== ace-3 (Pyruvate dehydrogenase E1 component subunit beta) in Neurospora crassa ==

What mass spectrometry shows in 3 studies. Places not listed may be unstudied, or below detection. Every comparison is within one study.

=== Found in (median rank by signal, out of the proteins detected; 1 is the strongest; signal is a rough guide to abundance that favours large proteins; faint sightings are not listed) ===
- cultured cells — #250 of 3200 (2 studies, 230 to 260)
- mycelium — #470 of 3600 (1 study)
- conidia — #540 of 3600 (1 study)